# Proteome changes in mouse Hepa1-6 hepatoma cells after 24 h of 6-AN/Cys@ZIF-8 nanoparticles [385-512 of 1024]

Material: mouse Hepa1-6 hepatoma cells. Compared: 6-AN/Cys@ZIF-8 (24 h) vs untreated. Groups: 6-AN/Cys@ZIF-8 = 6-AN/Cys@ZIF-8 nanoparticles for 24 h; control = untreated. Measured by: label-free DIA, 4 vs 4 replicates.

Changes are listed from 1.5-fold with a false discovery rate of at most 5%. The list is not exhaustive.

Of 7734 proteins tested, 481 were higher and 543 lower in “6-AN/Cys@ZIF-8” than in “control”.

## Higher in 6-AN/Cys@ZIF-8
Abhd2, Monoacylglycerol lipase ABHD2 [2×]
Vma12, Vacuolar ATPase assembly protein VMA12 [2×]
Col18a1, Collagen alpha-1(XVIII) chain [2×]
Stx3, Syntaxin-3 [2×]
Tgfb1, Transforming growth factor beta-1 proprotein [2×]
Calcoco1, Calcium-binding and coiled-coil domain-containing protein 1 [2×]
Prickle1, Prickle-like protein 1 [2×]
Retreg3, Reticulophagy regulator 3 [2×]
Aldh1l2, Mitochondrial 10-formyltetrahydrofolate dehydrogenase [2×]
Ahsa2, Activator of 90 kDa heat shock protein ATPase homolog 2 [2×]
Tnfaip1, BTB/POZ domain-containing adapter for CUL3-mediated RhoA degradation protein 2 [2×]
Itpripl2, Inositol 1,4,5-trisphosphate receptor-interacting protein-like 2 [2×]
Rab7b, Ras-related protein Rab-7b [2×]
Prkar1a, cAMP-dependent protein kinase type I-alpha regulatory subunit [2×]
Cdca5, Sororin [2×]
Znf865, Zinc finger protein 865 [2×]
Dvl2, Segment polarity protein dishevelled homolog DVL-2 [2×]
Scd2, Stearoyl-CoA desaturase 2 [2×]
Slc6a8, Sodium- and chloride-dependent creatine transporter 1 [2×]
Cebpb, CCAAT/enhancer-binding protein beta [2×]
Slco1b2, Solute carrier organic anion transporter family member 1B2 [2×]
Dnajb1, DnaJ homolog subfamily B member 1 [2×]
Fiz1, Flt3-interacting zinc finger protein 1 [2×]
Ptp4a2, Protein tyrosine phosphatase type IVA 2 [1.9×]
Tex264, Testis-expressed protein 264 homolog [1.9×]
Rnase4, Ribonuclease 4 [1.9×]
R3hdm4, R3H domain-containing protein 4 [1.9×]
Pwwp3b, PWWP domain-containing DNA repair factor 3B [1.9×]
Fabp4, Fatty acid-binding protein, adipocyte [1.9×]
B3GNT2, N-acetyllactosaminide beta-1,3-N-acetylglucosaminyltransferase 2 [1.9×]
Gtpbp2, GTP-binding protein 2 [1.9×]
Nab2, NGFI-A-binding protein 2 [1.9×]
Tmem41b, Transmembrane protein 41B [1.9×]
Cachd1, VWFA and cache domain-containing protein 1 [1.9×]
Lbp, Lipopolysaccharide-binding protein [1.9×]
Ltbp3, Latent-transforming growth factor beta-binding protein 3 [1.9×]
Creg1, Protein CREG1 [1.9×]
Dusp10, Dual specificity protein phosphatase 10 [1.9×]
Aff1, AF4/FMR2 family member 1 [1.9×]
Dnajb5, DnaJ homolog subfamily B member 5 [1.9×]
Gprc5a, Retinoic acid-induced protein 3 [1.9×]
Ube2s, Ubiquitin-conjugating enzyme E2 S [1.9×]
Dnajb2, DnaJ homolog subfamily B member 2 [1.9×]
Gramd1a, Protein Aster-A [1.9×]
Cln5, Bis(monoacylglycero)phosphate synthase CLN5 [1.9×]
Maff, Transcription factor MafF [1.9×]
Znrf1, E3 ubiquitin-protein ligase ZNRF1 [1.9×]
Chchd2, Coiled-coil-helix-coiled-coil-helix domain-containing protein 2 [1.9×]
Ctsd, Cathepsin D [1.9×]
Spty2d1, Protein SPT2 homolog [1.9×]
Il1rn, Interleukin-1 receptor antagonist protein [1.9×]
Cited2, Cbp/p300-interacting transactivator 2 [1.9×]
Morf4l2, Mortality factor 4-like protein 2 [1.9×]
Slbp, Histone RNA hairpin-binding protein [1.9×]
Aida, Axin interactor, dorsalization-associated protein [1.9×]
Stk10, Serine/threonine-protein kinase 10 [1.9×]
Slc25a39, Mitochondrial glutathione transporter SLC25A39 [1.9×]
Cwc25, Pre-mRNA-splicing factor CWC25 homolog [1.9×]
Ppm1l, Protein phosphatase 1L [1.9×]
Abhd5, 1-acylglycerol-3-phosphate O-acyltransferase ABHD5 [1.9×]
Psap, Prosaposin [1.9×]
Smtn, Smoothelin [1.8×]
Coq8a, Atypical kinase COQ8A, mitochondrial [1.8×]
Rnf19a, E3 ubiquitin-protein ligase RNF19A [1.8×]

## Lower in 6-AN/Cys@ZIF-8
Myo10, Unconventional myosin-X [1.9×]
Mtmr9, Myotubularin-related protein 9 [1.9×]
Ubl7, Ubiquitin-like protein 7 [1.9×]
Btbd1, BTB/POZ domain-containing protein 1 [1.9×]
Smpd2, Sphingomyelin phosphodiesterase 2 [1.9×]
Gstcd, Glutathione S-transferase C-terminal domain-containing protein [1.9×]
Skp2, S-phase kinase-associated protein 2 [1.9×]
Tnk2, Activated CDC42 kinase 1 [1.9×]
Tarbp2, RISC-loading complex subunit TARBP2 [1.9×]
Ttll4, Tubulin monoglutamylase TTLL4 [1.9×]
Sass6, Spindle assembly abnormal protein 6 homolog [1.9×]
Gtf3c6, General transcription factor 3C polypeptide 6 [1.9×]
Arl4c, ADP-ribosylation factor-like protein 4C [1.9×]
Tle3, Transducin-like enhancer protein 3 [1.9×]
Serpinb7, Serpin B7 [1.9×]
Hectd3, E3 ubiquitin-protein ligase HECTD3 [1.9×]
Ell, RNA polymerase II elongation factor ELL [1.9×]
Slf2, SMC5-SMC6 complex localization factor protein 2 [1.9×]
Tdrd7, Tudor domain-containing protein 7 [1.9×]
Alg1, Chitobiosyldiphosphodolichol beta-mannosyltransferase [1.9×]
Cacul1, CDK2-associated and cullin domain-containing protein 1 [1.9×]
Dync2i1, Cytoplasmic dynein 2 intermediate chain 1 [1.9×]
Pold3, DNA polymerase delta subunit 3 [1.9×]
Eef2kmt, Protein-lysine N-methyltransferase EEF2KMT [1.9×]
Tonsl, Tonsoku-like protein [1.9×]
Mycbp2, E3 ubiquitin-protein ligase MYCBP2 [1.9×]
Huwe1, E3 ubiquitin-protein ligase HUWE1 [1.9×]
Ankrd27, Ankyrin repeat domain-containing protein 27 [1.9×]
Wdtc1, WD and tetratricopeptide repeats protein 1 [1.9×]
Rassf9, Ras association domain-containing protein 9 [1.9×]
Wrnip1, ATPase WRNIP1 [1.9×]
Crot, Peroxisomal carnitine O-octanoyltransferase [1.9×]
Rps6ka3, Ribosomal protein S6 kinase alpha-3 [1.9×]
Oasl1, 2'-5'-oligoadenylate synthase-like protein 1 [1.8×]
Gtf3c5, General transcription factor 3C polypeptide 5 [1.8×]
Irak4, Interleukin-1 receptor-associated kinase 4 [1.8×]
Ube2f, NEDD8-conjugating enzyme UBE2F [1.8×]
Dda1, DET1- and DDB1-associated protein 1 [1.8×]
Sntb1, Beta-1-syntrophin [1.8×]
Baiap2l1, BAR/IMD domain-containing adapter protein 2-like 1 [1.8×]
Mier3, Mesoderm induction early response protein 3 [1.8×]
Mcrip2, MAPK regulated corepressor interacting protein 2 [1.8×]
Tceal5, Transcription elongation factor A protein-like 5 [1.8×]
Rasa2, Ras GTPase-activating protein 2 [1.8×]
Dennd5a, DENN domain-containing protein 5A [1.8×]
Lrch4, Leucine-rich repeat and calponin homology domain-containing protein 4 [1.8×]
Rhot2, Mitochondrial Rho GTPase 2 [1.8×]
Shb, SH2 domain-containing adapter protein B [1.8×]
Lrrc41, Leucine-rich repeat-containing protein 41 [1.8×]
Cox19, Cytochrome c oxidase assembly protein COX19 [1.8×]
Cep78, Centrosomal protein of 78 kDa [1.8×]
Mms19, MMS19 nucleotide excision repair protein homolog [1.8×]
Ajuba, LIM domain-containing protein ajuba [1.8×]
Bcl9l, B-cell CLL/lymphoma 9-like protein [1.8×]
Rngtt, mRNA-capping enzyme [1.8×]
Pstk, L-seryl-tRNA(Sec) kinase [1.8×]
Phf12, PHD finger protein 12 [1.8×]
Plxnb1, Plexin-B1 [1.8×]
Smad1, Mothers against decapentaplegic homolog 1 [1.8×]
Ankrd39, Ankyrin repeat domain-containing protein 39 [1.8×]
Golm1, Golgi membrane protein 1 [1.8×]
Ppig, Peptidyl-prolyl cis-trans isomerase G [1.8×]
Ttc39b, Tetratricopeptide repeat protein 39B [1.8×]
Ndufv3, NADH dehydrogenase [ubiquinone] flavoprotein 3, mitochondrial [1.8×]